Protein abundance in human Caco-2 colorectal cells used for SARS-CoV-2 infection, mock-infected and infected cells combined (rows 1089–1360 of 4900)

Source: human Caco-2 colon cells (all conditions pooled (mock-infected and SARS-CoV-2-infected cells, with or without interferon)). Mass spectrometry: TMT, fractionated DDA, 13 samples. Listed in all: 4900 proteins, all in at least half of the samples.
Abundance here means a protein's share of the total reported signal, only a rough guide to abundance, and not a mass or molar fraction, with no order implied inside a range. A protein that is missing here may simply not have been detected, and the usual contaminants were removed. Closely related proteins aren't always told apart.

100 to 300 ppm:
Symbol	Protein id	Name
ACOT1/ACOT2	Q86TX2	Acyl-coenzyme A thioesterase 1
ACOT7	O00154	Cytosolic acyl coenzyme A thioester hydrolase
ACSL5	Q9ULC5	Long-chain-fatty-acid--CoA ligase 5
ACTL8	Q9H568	Actin-like protein 8
ACY1	Q03154	Aminoacylase-1
AGMAT	Q9BSE5	Guanidino acid hydrolase, mitochondrial
AK4	P27144	Adenylate kinase 4, mitochondrial
AKAP1	Q92667	A-kinase anchor protein 1, mitochondrial
AKR7A2	O43488	Aflatoxin B1 aldehyde reductase member 2
ALDH16A1	Q8IZ83	Aldehyde dehydrogenase family 16 member A1
ALDH6A1	Q02252	Methylmalonate-semialdehyde/malonate-semialdehyde dehydrogenase [acylating], mitochondrial
ANK3	Q12955	Ankyrin-3
ANXA6	P08133	Annexin A6
AP1M1	Q9BXS5	AP-1 complex subunit mu-1
AP3D1	O14617	AP-3 complex subunit delta-1
APMAP	Q9HDC9	Adipocyte plasma membrane-associated protein
ARAP1	Q96P48	Arf-GAP with Rho-GAP domain, ANK repeat and PH domain-containing protein 1
ARHGEF1	Q92888	Rho guanine nucleotide exchange factor 1
ARPC2	O15144	Actin-related protein 2/3 complex subunit 2
ARPC3	O15145	Actin-related protein 2/3 complex subunit 3
ARRB1	P49407	Beta-arrestin-1
ASNS	P08243	Asparagine synthetase [glutamine-hydrolyzing]
ASPH	Q12797	Aspartyl/asparaginyl beta-hydroxylase
ATAD3A	Q9NVI7	ATPase family AAA domain-containing protein 3A
ATP13A1	Q9HD20	Endoplasmic reticulum transmembrane helix translocase
ATP1B1	P05026	Sodium/potassium-transporting ATPase subunit beta-1
ATP5PB	P24539	ATP synthase peripheral stalk subunit b, mitochondrial
ATP6V1E1	P36543	V-type proton ATPase subunit E 1
BAG2	O95816	BAG family molecular chaperone regulator 2
BAG6	P46379	Large proline-rich protein BAG6
BMS1	Q14692	Ribosome biogenesis protein BMS1 homolog
BSG	P35613	Basigin
BUD31	P41223	Protein BUD31 homolog
BZW1	Q7L1Q6	eIF5-mimic protein 2
CEBPZ	Q03701	CCAAT/enhancer-binding protein zeta
CELF1	Q92879	CUGBP Elav-like family member 1
CLNS1A	P54105	Methylosome subunit pICln
CLTA	P09496	Clathrin light chain A
COLGALT1	Q8NBJ5	Procollagen galactosyltransferase 1
COPE	O14579	Coatomer subunit epsilon
COPS2	P61201	COP9 signalosome complex subunit 2
CORO7-PAM16	A0A0A6YYL4	Coronin
COX7A2	P14406	Cytochrome c oxidase subunit 7A2, mitochondrial
CPNE3	O75131	Copine-3
CRABP2	P29373	Cellular retinoic acid-binding protein 2
CSDE1	O75534	Cold shock domain-containing protein E1
CSNK2B	P67870	Casein kinase II subunit beta
CSTF3	Q12996	Cleavage stimulation factor subunit 3
CTBP1	Q13363	C-terminal-binding protein 1
CTNNBL1	Q8WYA6	Beta-catenin-like protein 1
CTPS1	P17812	CTP synthase 1
CTSA	P10619	Lysosomal protective protein
CTSC	P53634	Dipeptidyl peptidase 1
CUL2	Q13617	Cullin-2
CUL4B	Q13620	Cullin-4B
CUL5	Q93034	Cullin-5
CUTA	O60888	Protein CutA
DAP3	P51398	Small ribosomal subunit protein mS29
DDI2	Q5TDH0	Protein DDI1 homolog 2
DDT/DDTL	P30046	D-dopachrome decarboxylase
DDX39A	O00148	ATP-dependent RNA helicase DDX39A
DDX56	Q9NY93	Probable ATP-dependent RNA helicase DDX56
DFFA	O00273	DNA fragmentation factor subunit alpha
DHX30	Q7L2E3	ATP-dependent RNA helicase DHX30
DLGAP4	Q9Y2H0	Disks large-associated protein 4
DLST	P36957	Dihydrolipoyllysine-residue succinyltransferase component of 2-oxoglutarate dehydrogenase complex, mitochondrial
DNAJC2	Q99543	DnaJ homolog subfamily C member 2
DNPEP	Q9ULA0	Aspartyl aminopeptidase
DTYMK	P23919	Thymidylate kinase
DUSP3	P51452	Dual specificity protein phosphatase 3
DYNLRB1/DYNLRB2	Q9NP97	Dynein light chain roadblock-type 1
ECPAS	Q5VYK3	Proteasome adapter and scaffold protein ECM29
EDF1	O60869	Endothelial differentiation-related factor 1
EFHD2	Q96C19	EF-hand domain-containing protein D2
EIF3E	P60228	Eukaryotic translation initiation factor 3 subunit E
EIF3L	Q9Y262	Eukaryotic translation initiation factor 3 subunit L
EIF3M	Q7L2H7	Eukaryotic translation initiation factor 3 subunit M
EIF4A2	Q14240	Eukaryotic initiation factor 4A-II
EIF4B	P23588	Eukaryotic translation initiation factor 4B
ELOB	Q15370	Elongin-B
ELOC	Q15369	Elongin-C
EMG1	Q92979	Ribosomal RNA small subunit methyltransferase NEP1
EPS8L2	Q9H6S3	Epidermal growth factor receptor kinase substrate 8-like protein 2
ESF1	Q9H501	ESF1 homolog
ESYT1	Q9BSJ8	Extended synaptotagmin-1
ETHE1	O95571	Persulfide dioxygenase ETHE1, mitochondrial
EWSR1	Q01844	RNA-binding protein EWS
EXOSC6	Q5RKV6	Exosome complex component MTR3
FAM107B	Q9H098	Protein FAM107B
FAM162A	Q96A26	Protein FAM162A
FARSA	Q9Y285	Phenylalanine--tRNA ligase alpha subunit
FDPS	P14324	Farnesyl pyrophosphate synthase
FKBP11	Q9NYL4	Peptidyl-prolyl cis-trans isomerase FKBP11
FXR1	P51114	RNA-binding protein FXR1
G3BP2	Q9UN86	Ras GTPase-activating protein-binding protein 2
GALK1	P51570	Galactokinase
GALNT2	Q10471	Polypeptide N-acetylgalactosaminyltransferase 2
GET3	O43681	ATPase GET3
GGCT	O75223	Gamma-glutamylcyclotransferase
GMFB	P60983	Glia maturation factor beta
GNS	P15586	N-acetylglucosamine-6-sulfatase
GRSF1	Q12849	G-rich sequence factor 1
GTF3C1	Q12789	General transcription factor 3C polypeptide 1
HDAC2	Q92769	Histone deacetylase 2
HIBADH	P31937	3-hydroxyisobutyrate dehydrogenase, mitochondrial
HINT2	Q9BX68	Adenosine 5'-monophosphoramidase HINT2
HMOX2	P30519	Heme oxygenase 2
HNRNPH2	P55795	Heterogeneous nuclear ribonucleoprotein H2
HNRNPLL	Q8WVV9	Heterogeneous nuclear ribonucleoprotein L-like
HPDL	Q96IR7	4-hydroxyphenylpyruvate dioxygenase-like protein
HSD17B12	Q53GQ0	Very-long-chain 3-oxoacyl-CoA reductase
HSPA14	Q0VDF9	Heat shock 70 kDa protein 14
HSPG2	P98160	Basement membrane-specific heparan sulfate proteoglycan core protein
HUWE1	Q7Z6Z7	E3 ubiquitin-protein ligase HUWE1
IARS1	P41252	Isoleucine--tRNA ligase, cytoplasmic
IDH2	P48735	Isocitrate dehydrogenase [NADP], mitochondrial
IDI1	Q13907	Isopentenyl-diphosphate Delta-isomerase 1
IK	Q13123	Protein Red
IL18	Q14116	Interleukin-18
IPO4	Q8TEX9	Importin-4
IQGAP2	Q13576	Ras GTPase-activating-like protein IQGAP2
IST1	P53990	IST1 homolog
LIG3	P49916	DNA ligase 3
LPP	Q93052	Lipoma-preferred partner
LRRC47	Q8N1G4	Leucine-rich repeat-containing protein 47
LYAR	Q9NX58	Cell growth-regulating nucleolar protein
MAGOHB	Q96A72	Protein mago nashi homolog 2
MAP2K2	P36507	Dual specificity mitogen-activated protein kinase kinase 2
MAT2B	Q9NZL9	Methionine adenosyltransferase 2 subunit beta
MGMT	P16455	Methylated-DNA--protein-cysteine methyltransferase
MIA3	Q5JRA6	Transport and Golgi organization protein 1 homolog
MISP	Q8IVT2	Mitotic interactor and substrate of PLK1
MRPL11	Q9Y3B7	Large ribosomal subunit protein uL11m
MRPL44	Q9H9J2	Large ribosomal subunit protein mL44
MRPS22	P82650	Small ribosomal subunit protein mS22
MRPS7	Q9Y2R9	Small ribosomal subunit protein uS7m
MRPS9	P82933	Small ribosomal subunit protein uS9m
MRRF	Q96E11	Ribosome-recycling factor, mitochondrial
MSI2	Q96DH6	RNA-binding protein Musashi homolog 2
MTHFD1L	Q6UB35	Monofunctional C1-tetrahydrofolate synthase, mitochondrial
MYBBP1A	Q9BQG0	Myb-binding protein 1A
MYCBP	Q99417	c-Myc-binding protein
MYO18A	Q92614	Unconventional myosin-XVIIIa
NADK2	Q4G0N4	NAD kinase 2, mitochondrial
NCAPD2	Q15021	Condensin complex subunit 1
NDUFA5	Q16718	NADH dehydrogenase [ubiquinone] 1 alpha subcomplex subunit 5
NDUFB10	O96000	NADH dehydrogenase [ubiquinone] 1 beta subcomplex subunit 10
NDUFV1	P49821	NADH dehydrogenase [ubiquinone] flavoprotein 1, mitochondrial
NIFK	Q9BYG3	MKI67 FHA domain-interacting nucleolar phosphoprotein
NIP7	Q9Y221	60S ribosome subunit biogenesis protein NIP7 homolog
NPC2	P61916	NPC intracellular cholesterol transporter 2
NSA2	O95478	Ribosome biogenesis protein NSA2 homolog
NUDT21	O43809	Cleavage and polyadenylation specificity factor subunit 5
NUFIP2	Q7Z417	FMR1-interacting protein NUFIP2
NUP214	P35658	Nuclear pore complex protein Nup214
NUP98	P52948	Nuclear pore complex protein Nup98-Nup96
NUTF2	P61970	Nuclear transport factor 2
PABPN1	Q86U42	Polyadenylate-binding protein 2
PAF1	Q8N7H5	RNA polymerase II-associated factor 1 homolog
PAFAH1B2	P68402	Platelet-activating factor acetylhydrolase IB subunit alpha2
PAFAH1B3	Q15102	Platelet-activating factor acetylhydrolase IB subunit alpha1
PCBD1	P61457	Pterin-4-alpha-carbinolamine dehydratase
PCNP	Q8WW12	PEST proteolytic signal-containing nuclear protein
PCYOX1	Q9UHG3	Prenylcysteine oxidase 1
PDCD5	O14737	Programmed cell death protein 5
PDHX	O00330	Pyruvate dehydrogenase protein X component, mitochondrial
PDS5B	Q9NTI5	Sister chromatid cohesion protein PDS5 homolog B
PFAS	O15067	Phosphoribosylformylglycinamidine synthase
PFKM	P08237	ATP-dependent 6-phosphofructokinase, muscle type
PGAM5	Q96HS1	Serine/threonine-protein phosphatase PGAM5, mitochondrial
PICALM	Q13492	Phosphatidylinositol-binding clathrin assembly protein
PLXNB2	O15031	Plexin-B2
PNKP	Q96T60	Bifunctional polynucleotide phosphatase/kinase
PNN	Q9H307	Pinin
PNPO	Q9NVS9	Pyridoxine-5'-phosphate oxidase
POGLUT3	Q7Z4H8	Protein O-glucosyltransferase 3
POLD1	P28340	DNA polymerase delta catalytic subunit
POLR2B	P30876	DNA-directed RNA polymerase II subunit RPB2
POLR2C	P19387	DNA-directed RNA polymerase II subunit RPB3
PON2	Q15165	Serum paraoxonase/arylesterase 2
PPA2	Q9H2U2	Inorganic pyrophosphatase 2, mitochondrial
PPFIBP1	Q86W92	Liprin-beta-1
PPIG	Q13427	Peptidyl-prolyl cis-trans isomerase G
PPP5C	P53041	Serine/threonine-protein phosphatase 5
PRKRA	O75569	Interferon-inducible double-stranded RNA-dependent protein kinase activator A
PRMT5	O14744	Protein arginine N-methyltransferase 5
PRPF31	Q8WWY3	U4/U6 small nuclear ribonucleoprotein Prp31
PRPSAP2	O60256	Phosphoribosyl pyrophosphate synthase-associated protein 2
PSIP1	O75475	PC4 and SFRS1-interacting protein
PSMB3	P49720	Proteasome subunit beta type-3
PSMB5	P28074	Proteasome subunit beta type-5
PSMD13	Q9UNM6	26S proteasome non-ATPase regulatory subunit 13
PSMD2	Q13200	26S proteasome non-ATPase regulatory subunit 2
PTGR1	Q14914	Prostaglandin reductase 1
PTPN1	P18031	Tyrosine-protein phosphatase non-receptor type 1
PTRH2	Q9Y3E5	Peptidyl-tRNA hydrolase 2, mitochondrial
PYCR2	Q96C36	Pyrroline-5-carboxylate reductase 2
PYM1	Q9BRP8	Partner of Y14 and mago
RAB11B/RAB11A	Q15907	Ras-related protein Rab-11B
RAB18	Q9NP72	Ras-related protein Rab-18
RAB21	Q9UL25	Ras-related protein Rab-21
RAB6A	P20340	Ras-related protein Rab-6A
RAC1	P63000	Ras-related C3 botulinum toxin substrate 1
RALB	P11234	Ras-related protein Ral-B
RAP1BL/RAP1B	A6NIZ1	Ras-related protein Rap-1b-like protein
RBM28	Q9NW13	RNA-binding protein 28
RBM8A	Q9Y5S9	RNA-binding protein 8A
RECQL	P46063	ATP-dependent DNA helicase Q1
RHPN2	Q8IUC4	Rhophilin-2
RIDA	P52758	2-iminobutanoate/2-iminopropanoate deaminase
RIF1	Q5UIP0	Telomere-associated protein RIF1
RNF214	Q8ND24	RING finger protein 214
RNMT	O43148	mRNA cap guanine-N(7) methyltransferase
ROCK1	Q13464	Rho-associated protein kinase 1
RPAP3	Q9H6T3	RNA polymerase II-associated protein 3
RPL19	P84098	Large ribosomal subunit protein eL19
RPL29	P47914	Large ribosomal subunit protein eL29
RPL37A	P61513	Large ribosomal subunit protein eL43
RPLP1	P05386	Large ribosomal subunit protein P1
RPN2	P04844	Dolichyl-diphosphooligosaccharide--protein glycosyltransferase subunit 2
RPS5	P46782	Small ribosomal subunit protein uS7
RRP1B	Q14684	Ribosomal RNA processing protein 1 homolog B
S100A14	Q9HCY8	Protein S100-A14
SAFB2	Q14151	Scaffold attachment factor B2
SAMHD1	Q9Y3Z3	Deoxynucleoside triphosphate triphosphohydrolase SAMHD1
SAP18	O00422	Histone deacetylase complex subunit SAP18
SARNP	P82979	SAP domain-containing ribonucleoprotein
SEC24A	O95486	Protein transport protein Sec24A
SFXN1	Q9H9B4	Sideroflexin-1
SFXN3	Q9BWM7	Sideroflexin-3
SGPL1	O95470	Sphingosine-1-phosphate lyase 1
SGTA	O43765	Small glutamine-rich tetratricopeptide repeat-containing protein alpha
SH3BGRL	O75368	Adapter SH3BGRL
SHMT1	P34896	Serine hydroxymethyltransferase, cytosolic
SIN3A	Q96ST3	Paired amphipathic helix protein Sin3a
SLC12A2	P55011	Solute carrier family 12 member 2
SLC25A24	Q6NUK1	Mitochondrial adenyl nucleotide antiporter SLC25A24
SLC4A1AP	Q9BWU0	Kanadaptin
SNRPD1	P62314	Small nuclear ribonucleoprotein Sm D1
SNRPE	P62304	Small nuclear ribonucleoprotein E
SNW1	Q13573	SNW domain-containing protein 1
SNX1	Q13596	Sorting nexin-1
SRP19	P09132	Signal recognition particle 19 kDa protein
SRP54	P61011	Signal recognition particle subunit SRP54
SRPRB	Q9Y5M8	Signal recognition particle receptor subunit beta
SRSF5	Q13243	Serine/arginine-rich splicing factor 5
STXBP2	Q15833	Syntaxin-binding protein 2
SUCLA2	Q9P2R7	Succinate--CoA ligase [ADP-forming] subunit beta, mitochondrial
SVIL	O95425	Supervillin
SWAP70	Q9UH65	Switch-associated protein 70
SYAP1	Q96A49	Synapse-associated protein 1
TACO1	Q9BSH4	Translational activator of cytochrome c oxidase 1
TFCP2	Q12800	Alpha-globin transcription factor CP2
TFG	Q92734	Protein TFG
THUMPD1	Q9NXG2	THUMP domain-containing protein 1
THYN1	Q9P016	Thymocyte nuclear protein 1
TKFC	Q3LXA3	Triokinase/FMN cyclase
TM9SF4	Q92544	Transmembrane 9 superfamily member 4
TMED10	P49755	Transmembrane emp24 domain-containing protein 10
TNS3	Q68CZ2	Tensin-3
TP53BP1	Q12888	TP53-binding protein 1
TRMT112	Q9UI30	Multifunctional methyltransferase subunit TRM112-like protein
TSNAX	Q99598	Translin-associated protein X
TWF2	Q6IBS0	Twinfilin-2
U2AF2	P26368	Splicing factor U2AF 65 kDa subunit
UBE2I	P63279	SUMO-conjugating enzyme UBC9
UBE2O	Q9C0C9	(E3-independent) E2 ubiquitin-conjugating enzyme
UBTF	P17480	Nucleolar transcription factor 1
UTP4	Q969X6	U3 small nucleolar RNA-associated protein 4 homolog
VDAC3	Q9Y277	Non-selective voltage-gated ion channel VDAC3
VPS4A	Q9UN37	Vacuolar protein sorting-associated protein 4A
YARS2	Q9Y2Z4	Tyrosine--tRNA ligase, mitochondrial